# NECTIN2 – Nectin cell adhesion molecule 2 in Sus scrofa

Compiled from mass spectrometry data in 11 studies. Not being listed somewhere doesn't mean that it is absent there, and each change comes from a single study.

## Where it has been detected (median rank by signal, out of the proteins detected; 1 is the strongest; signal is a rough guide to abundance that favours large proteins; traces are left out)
* oocytes	#260 of 1700 (1 study)
* anterior pituitary cells	#1300 of 6400 (1 study)
* pancreatic ductal organoids	#1800 of 8300 (1 study)
* lung	#2100 of 6100 (1 study)
* pancreas	#2300 of 6500 (2 studies, 1500 to 3000)
* lung	#2000 of 4600 (1 study)
* IPEC-J2 cells (Sus scrofa with Salmonella enterica)	#1400 of 2100 (1 study)
* left ventricle	#2100 of 5000 (1 study)
* right ventricle	#2500 of 5000 (1 study)
* right atrium	#2700 of 5200 (1 study)
* left atrium	#2800 of 5200 (1 study)
* liver	#3600 of 5600 (1 study)
* endometrium	#3500 of 5100 (1 study)